**Uncharacterized protein (MRPL21), Gallus gallus [E1BWV6]**

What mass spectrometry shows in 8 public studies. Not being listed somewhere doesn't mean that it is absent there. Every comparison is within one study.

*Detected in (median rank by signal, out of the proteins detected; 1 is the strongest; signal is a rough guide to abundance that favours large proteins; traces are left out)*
midbrain: #1400 of 5800 (1 study)
DT40 cells: #1400 of 5100 (2 studies, 1300 to 1500)
liver: #1500 of 5300 (1 study)
chondrogenic micromass culture: #1900 of 5900 (1 study)
brain: #3100 of 6300 (1 study)
bursa of Fabricius (Gallus gallus with Reticuloendotheliosis virus): #3700 of 5600 (1 study)

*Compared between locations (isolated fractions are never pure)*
Gallus gallus embryo cells; migrasomes (trypsin) vs cell body: 2-fold higher (n=2)